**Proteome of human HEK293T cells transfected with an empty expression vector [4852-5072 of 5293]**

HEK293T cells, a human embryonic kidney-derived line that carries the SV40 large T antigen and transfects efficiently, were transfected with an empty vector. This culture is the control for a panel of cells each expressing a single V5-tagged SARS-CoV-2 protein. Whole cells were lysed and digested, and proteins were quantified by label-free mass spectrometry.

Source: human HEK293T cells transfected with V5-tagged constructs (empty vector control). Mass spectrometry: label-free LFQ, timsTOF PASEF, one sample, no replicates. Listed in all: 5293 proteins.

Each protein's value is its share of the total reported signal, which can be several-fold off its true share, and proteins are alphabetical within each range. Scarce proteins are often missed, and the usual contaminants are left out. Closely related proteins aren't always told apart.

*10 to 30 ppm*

| gene name | accession | name |
| --- | --- | --- |
| ABCC10 | Q5T3U5 | ATP-binding cassette sub-family C member 10 |
| ABCC5 | O15440 | ATP-binding cassette sub-family C member 5 |
| ABCF3 | Q9NUQ8 | ATP-binding cassette sub-family F member 3 |
| ADAM17 | P78536 | Disintegrin and metalloproteinase domain-containing protein 17 |
| AIDA | Q96BJ3 | Axin interactor, dorsalization-associated protein |
| AKTIP | Q9H8T0 | AKT-interacting protein |
| ALKBH8 | Q96BT7 | tRNA (carboxymethyluridine(34)-5-O)-methyltransferase ALKBH8 |
| AMFR | Q9UKV5 | E3 ubiquitin-protein ligase AMFR |
| ANKRD11 | Q6UB99 | Ankyrin repeat domain-containing protein 11 |
| ANKRD54 | Q6NXT1 | Ankyrin repeat domain-containing protein 54 |
| ANXA3 | P12429 | Annexin A3 |
| AP2S1 | P53680 | AP-2 complex subunit sigma |
| ARHGEF11 | O15085 | Rho guanine nucleotide exchange factor 11 |
| ARK2N | Q96B23 | Protein ARK2N |
| ARMCX3 | Q9UH62 | Armadillo repeat-containing X-linked protein 3 |
| ARNT | P27540 | Aryl hydrocarbon receptor nuclear translocator |
| ATF7IP | Q6VMQ6 | Activating transcription factor 7-interacting protein 1 |
| ATM | Q13315 | Serine-protein kinase ATM |
| ATP7A | Q04656 | Copper-transporting ATPase 1 |
| ATPAF2 | Q8N5M1 | ATP synthase mitochondrial F1 complex assembly factor 2 |
| BAX | Q07812 | Apoptosis regulator BAX |
| BBS2 | Q9BXC9 | BBSome complex member BBS2 |
| BBX | Q8WY36 | HMG box transcription factor BBX |
| BOLA1 | Q9Y3E2 | BolA-like protein 1 |
| C17orf75 | Q9HAS0 | Protein Njmu-R1 |
| C19orf25 | Q9UFG5 | UPF0449 protein C19orf25 |
| C1GALT1 | Q9NS00 | Glycoprotein-N-acetylgalactosamine 3-beta-galactosyltransferase 1 |
| CAMKV | Q8NCB2 | CaM kinase-like vesicle-associated protein |
| CC2D1A | Q6P1N0 | Coiled-coil and C2 domain-containing protein 1A |
| CCDC71 | Q8IV32 | Coiled-coil domain-containing protein 71 |
| CCP110 | O43303 | Centriolar coiled-coil protein of 110 kDa |
| CDR2 | Q01850 | Cerebellar degeneration-related protein 2 |
| CEP290 | O15078 | Centrosomal protein of 290 kDa |
| CEP350 | Q5VT06 | Centrosome-associated protein 350 |
| CES3 | Q6UWW8 | Carboxylesterase 3 |
| CFAP298 | P57076 | Cilia- and flagella-associated protein 298 |
| CLEC16A | Q2KHT3 | Protein CLEC16A |
| CLK2 | P49760 | Dual specificity protein kinase CLK2 |
| COBLL1 | Q53SF7 | Cordon-bleu protein-like 1 |
| COL6A1 | P12109 | Collagen alpha-1(VI) chain |
| CPEB4 | Q17RY0 | Cytoplasmic polyadenylation element-binding protein 4 |
| CPNE8 | Q86YQ8 | Copine-8 |
| CRYBG3 | Q68DQ2 | Very large A-kinase anchor protein |
| CTSA | P10619 | Lysosomal protective protein |
| CYRIB | Q9NUQ9 | CYFIP-related Rac1 interactor B |
| DCAF8 | Q5TAQ9 | DDB1- and CUL4-associated factor 8 |
| DGKZ | Q13574 | Diacylglycerol kinase zeta |
| DIP2A/DIP2C | Q14689 | Disco-interacting protein 2 homolog A |
| DLG5 | Q8TDM6 | Disks large homolog 5 |
| DNAAF2 | Q9NVR5 | Protein kintoun |
| DOCK6 | Q96HP0 | Dedicator of cytokinesis protein 6 |
| DOP1B | Q9Y3R5 | Protein DOP1B |
| DSE | Q9UL01 | Dermatan-sulfate epimerase |
| DTNB | O60941 | Dystrobrevin beta |
| DUSP11 | O75319 | RNA/RNP complex-1-interacting phosphatase |
| EAPP | Q56P03 | E2F-associated phosphoprotein |
| EDEM3 | Q9BZQ6 | ER degradation-enhancing alpha-mannosidase-like protein 3 |
| EME1 | Q96AY2 | Structure-specific endonuclease subunit EME1 |
| EMSY | Q7Z589 | BRCA2-interacting transcriptional repressor EMSY |
| ENDOD1 | O94919 | Endonuclease domain-containing 1 protein |
| ERVK3-1 | B3KNS4 | Endogenous retrovirus group K3 member 1 |
| ESCO1 | Q5FWF5 | N-acetyltransferase ESCO1 |
| ESRRA | P11474 | Steroid hormone receptor ERR1 |
| EXT2 | Q93063 | Exostosin-2 |
| FAM171A2 | A8MVW0 | Protein FAM171A2 |
| FAM53C | Q9NYF3 | Protein FAM53C |
| FAT1 | Q14517 | Protocadherin Fat 1 |
| FBXW11/BTRC | Q9UKB1 | F-box/WD repeat-containing protein 11 |
| FNBP4 | Q8N3X1 | Formin-binding protein 4 |
| FOXJ3 | Q9UPW0 | Forkhead box protein J3 |
| FOXP1 | Q9H334 | Forkhead box protein P1 |
| FPGS | Q05932 | Folylpolyglutamate synthase, mitochondrial |
| GALE | Q14376 | UDP-glucose 4-epimerase |
| GALK2 | Q01415 | N-acetylgalactosamine kinase |
| GAREM1 | Q9H706 | GRB2-associated and regulator of MAPK protein 1 |
| GGCX | P38435 | Vitamin K-dependent gamma-carboxylase |
| GOLM2 | Q6P4E1 | Protein GOLM2 |
| GPATCH2L | Q9NWQ4 | G patch domain-containing protein 2-like |
| GULP1 | Q9UBP9 | PTB domain-containing engulfment adapter protein 1 |
| HAUS3 | Q68CZ6 | HAUS augmin-like complex subunit 3 |
| HERC5 | Q9UII4 | E3 ISG15--protein ligase HERC5 |
| HLA-B | P01889 | HLA class I histocompatibility antigen, B alpha chain |
| IFT81 | Q8WYA0 | Intraflagellar transport protein 81 homolog |
| INPP5F | Q9Y2H2 | Phosphatidylinositide phosphatase SAC2 |
| ISL2/ISL1 | Q96A47 | Insulin gene enhancer protein ISL-2 |
| ITGA6 | P23229 | Integrin alpha-6 |
| ITPRIP | Q8IWB1 | Inositol 1,4,5-trisphosphate receptor-interacting protein |
| KDM3A | Q9Y4C1 | Lysine-specific demethylase 3A |
| KDM4A | O75164 | Lysine-specific demethylase 4A |
| KIF1A | Q12756 | Kinesin-like protein KIF1A |
| KIF1C | O43896 | Kinesin-like protein KIF1C |
| KLC3 | Q6P597 | Kinesin light chain 3 |
| KLHL13/KLHL9 | Q9P2N7 | Kelch-like protein 13 |
| LETMD1 | Q6P1Q0 | LETM1 domain-containing protein 1 |
| LMO7 | Q8WWI1 | LIM domain only protein 7 |
| LPIN3 | Q9BQK8 | Phosphatidate phosphatase LPIN3 |
| MAN2C1 | Q9NTJ4 | Alpha-mannosidase 2C1 |
| MAP2K6 | P52564 | Dual specificity mitogen-activated protein kinase kinase 6 |
| MAPK9 | P45984 | Mitogen-activated protein kinase 9 |
| MBIP | Q9NS73 | MAP3K12-binding inhibitory protein 1 |
| MECOM | Q03112 | Histone-lysine N-methyltransferase MECOM |
| MED13 | Q9UHV7 | Mediator of RNA polymerase II transcription subunit 13 |
| MED13L | Q71F56 | Mediator of RNA polymerase II transcription subunit 13-like |
| MED30 | Q96HR3 | Mediator of RNA polymerase II transcription subunit 30 |
| METAP1D | Q6UB28 | Methionine aminopeptidase 1D, mitochondrial |
| MGAT1 | P26572 | Alpha-1,3-mannosyl-glycoprotein 2-beta-N-acetylglucosaminyltransferase |
| MICAL3 | Q7RTP6 | [F-actin]-monooxygenase MICAL3 |
| MLLT10 | P55197 | Protein AF-10 |
| MLXIP | Q9HAP2 | MLX-interacting protein |
| MRPL18 | Q9H0U6 | Large ribosomal subunit protein uL18m |
| MRRF | Q96E11 | Ribosome-recycling factor, mitochondrial |
| MTFR1L | Q9H019 | Mitochondrial fission regulator 1-like |
| MTO1 | Q9Y2Z2 | 5-taurinomethyluridine-[tRNA] synthase subunit MTO1, mitochondrial |
| NAV1 | Q8NEY1 | Neuron navigator 1 |
| NCOA1 | Q15788 | Nuclear receptor coactivator 1 |
| NFKBIL1 | Q9UBC1 | NF-kappa-B inhibitor-like protein 1 |
| NGRN | Q9NPE2 | Neugrin |
| NOL12 | Q9UGY1 | Nucleolar protein 12 |
| NPAT | Q14207 | Protein NPAT |
| NRM | Q8IXM6 | Nurim |
| NRP1 | O14786 | Neuropilin-1 |
| NSMAF | Q92636 | Protein FAN |
| NUDT8 | Q8WV74 | Mitochondrial coenzyme A diphosphatase NUDT8 |
| OMA1 | Q96E52 | Metalloendopeptidase OMA1, mitochondrial |
| PAK1 | Q13153 | Serine/threonine-protein kinase PAK 1 |
| PARL | Q9H300 | Presenilin-associated rhomboid-like protein, mitochondrial |
| PARVA | Q9NVD7 | Alpha-parvin |
| PBXIP1 | Q96AQ6 | Pre-B-cell leukemia transcription factor-interacting protein 1 |
| PCDH7 | O60245 | Protocadherin-7 |
| PEX6 | Q13608 | Peroxisomal ATPase PEX6 |
| PFN2 | P35080 | Profilin-2 |
| PHC1 | P78364 | Polyhomeotic-like protein 1 |
| PHLDB1 | Q86UU1 | Pleckstrin homology-like domain family B member 1 |
| PHRF1 | Q9P1Y6 | PHD and RING finger domain-containing protein 1 |
| PIK3C3 | Q8NEB9 | Phosphatidylinositol 3-kinase catalytic subunit type 3 |
| PIPSL | A2A3N6 | Putative PIP5K1A and PSMD4-like protein |
| PKN1 | Q16512 | Serine/threonine-protein kinase N1 |
| POLR1G | O15446 | DNA-directed RNA polymerase I subunit RPA34 |
| POMGNT1 | Q8WZA1 | Protein O-linked-mannose beta-1,2-N-acetylglucosaminyltransferase 1 |
| PPM1L | Q5SGD2 | Protein phosphatase 1L |
| PPP1R12C | Q9BZL4 | Protein phosphatase 1 regulatory subunit 12C |
| PPP1R14A | Q96A00 | Protein phosphatase 1 regulatory subunit 14A |
| PPP3CB | P16298 | Serine/threonine-protein phosphatase 2B catalytic subunit beta isoform |
| PRKD2 | Q9BZL6 | Serine/threonine-protein kinase D2 |
| PRKG1 | Q13976 | cGMP-dependent protein kinase 1 |
| PRPF18 | Q99633 | Pre-mRNA-splicing factor 18 |
| RABEP2 | Q9H5N1 | Rab GTPase-binding effector protein 2 |
| RAD23A | P54725 | UV excision repair protein RAD23 homolog A |
| RADIL | Q96JH8 | Ras-associating and dilute domain-containing protein |
| RASA2 | Q15283 | Ras GTPase-activating protein 2 |
| RAVER2 | Q9HCJ3 | Ribonucleoprotein PTB-binding 2 |
| RBPJ | Q06330 | Recombining binding protein suppressor of hairless |
| RNASEL | Q05823 | 2-5A-dependent ribonuclease |
| RNF31 | Q96EP0 | E3 ubiquitin-protein ligase RNF31 |
| RPUSD4 | Q96CM3 | Pseudouridylate synthase RPUSD4, mitochondrial |
| RRAS2 | P62070 | Ras-related protein R-Ras2 |
| RRM2B | Q7LG56 | Ribonucleoside-diphosphate reductase subunit M2 B |
| RUFY3 | Q7L099 | Protein RUFY3 |
| SAP130 | Q9H0E3 | Histone deacetylase complex subunit SAP130 |
| SEC61A2 | Q9H9S3 | Protein transport protein Sec61 subunit alpha isoform 2 |
| SENP2 | Q9HC62 | Sentrin-specific protease 2 |
| SHCBP1 | Q8NEM2 | SHC SH2 domain-binding protein 1 |
| SIK3 | Q9Y2K2 | Serine/threonine-protein kinase SIK3 |
| SIRT2 | Q8IXJ6 | NAD-dependent protein deacetylase sirtuin-2 |
| SLC12A6 | Q9UHW9 | Solute carrier family 12 member 6 |
| SLC29A1 | Q99808 | Equilibrative nucleoside transporter 1 |
| SLC38A2 | Q96QD8 | Sodium-coupled neutral amino acid symporter 2 |
| SLIT2 | O94813 | Slit homolog 2 protein |
| SMN1 | Q16637 | Survival motor neuron protein |
| SMYD2 | Q9NRG4 | N-lysine methyltransferase SMYD2 |
| SPC25 | Q9HBM1 | Kinetochore protein Spc25 |
| SRA1 | Q9HD15 | Steroid receptor RNA activator 1 |
| STAT5B | P51692 | Signal transducer and activator of transcription 5B |
| STX7 | O15400 | Syntaxin-7 |
| SVIL | O95425 | Supervillin |
| SYNJ1 | O43426 | Synaptojanin-1 |
| SYNRG | Q9UMZ2 | Synergin gamma |
| SYVN1 | Q86TM6 | E3 ubiquitin-protein ligase synoviolin |
| TAB3 | Q8N5C8 | TGF-beta-activated kinase 1 and MAP3K7-binding protein 3 |
| TACC2 | O95359 | Transforming acidic coiled-coil-containing protein 2 |
| TADA2B | Q86TJ2 | Transcriptional adapter 2-beta |
| TAF1B | Q53T94 | TATA box-binding protein-associated factor RNA polymerase I subunit B |
| TAF1C | Q15572 | TATA box-binding protein-associated factor RNA polymerase I subunit C |
| TBC1D22A | Q8WUA7 | TBC1 domain family member 22A |
| TEPSIN | Q96N21 | AP-4 complex accessory subunit Tepsin |
| TFAP4 | Q01664 | Transcription factor AP-4 |
| TIMM10B | Q9Y5J6 | Mitochondrial import inner membrane translocase subunit Tim10 B |
| TK1 | P04183 | Thymidine kinase, cytosolic |
| TP53I3 | Q53FA7 | Quinone oxidoreductase PIG3 |
| TRAPPC12 | Q8WVT3 | Trafficking protein particle complex subunit 12 |
| TRAPPC9 | Q96Q05 | Trafficking protein particle complex subunit 9 |
| TRIM26 | Q12899 | Tripartite motif-containing protein 26 |
| TRIM65 | Q6PJ69 | E3 ubiquitin-protein ligase TRIM65 |
| TRPT1 | Q86TN4 | tRNA 2'-phosphotransferase 1 |
| TSEN15 | Q8WW01 | tRNA-splicing endonuclease subunit Sen15 |
| TTC13 | Q8NBP0 | Tetratricopeptide repeat protein 13 |
| TTI2 | Q6NXR4 | TELO2-interacting protein 2 |
| TUBGCP5 | Q96RT8 | Gamma-tubulin complex component 5 |
| TUBGCP6 | Q96RT7 | Gamma-tubulin complex component 6 |
| UAP1L1 | Q3KQV9 | UDP-N-acetylhexosamine pyrophosphorylase-like protein 1 |
| UCK1 | Q9HA47 | Uridine-cytidine kinase 1 |
| UNC5B | Q8IZJ1 | Netrin receptor UNC5B |
| USP11 | P51784 | Ubiquitin carboxyl-terminal hydrolase 11 |
| VEZT | Q9HBM0 | Vezatin |
| VPS13D | Q5THJ4 | Intermembrane lipid transfer protein VPS13D |
| VPS37A | Q8NEZ2 | Vacuolar protein sorting-associated protein 37A |
| WASHC2A | Q641Q2 | WASH complex subunit 2A |
| WDR7 | Q9Y4E6 | WD repeat-containing protein 7 |
| XIAP | P98170 | E3 ubiquitin-protein ligase XIAP |
| YIPF6 | Q96EC8 | Protein YIPF6 |
| ZBTB10 | Q96DT7 | Zinc finger and BTB domain-containing protein 10 |
| ZBTB3 | Q9H5J0 | Zinc finger and BTB domain-containing protein 3 |
| ZBTB40 | Q9NUA8 | Zinc finger and BTB domain-containing protein 40 |
| ZDBF2 | Q9HCK1 | DBF4-type zinc finger-containing protein 2 |
| ZGPAT | Q8N5A5 | Zinc finger CCCH-type with G patch domain-containing protein |
| ZNF444 | Q8N0Y2 | Zinc finger protein 444 |
| ZNF460 | Q14592 | Zinc finger protein 460 |
| ZNF703 | Q9H7S9 | Zinc finger protein 703 |

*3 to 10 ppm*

| symbol | protein id | name |
| --- | --- | --- |
| CRELD2 | Q6UXH1 | Protein disulfide isomerase CRELD2 |
| KATNBL1 | Q9H079 | KATNB1-like protein 1 |
| POP7 | O75817 | Ribonuclease P protein subunit p20 |